Bos taurus Large neutral amino acids transporter small subunit 4 (SLC43A2)

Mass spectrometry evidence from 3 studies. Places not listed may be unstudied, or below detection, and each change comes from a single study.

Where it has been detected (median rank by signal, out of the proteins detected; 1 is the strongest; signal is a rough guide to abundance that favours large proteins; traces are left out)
• myoblasts [#960 of 4800 (1 study)]
• kidney [#1800 of 5200 (1 study)]
• granulosa cells [#2900 of 4100 (1 study)]

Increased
• primary bovine myoblast lines derived from skeletal muscle and expanded in culture; conventional differentiation medium vs undifferentiated myoblasts in myoblast medium: 1.6-fold (n=2)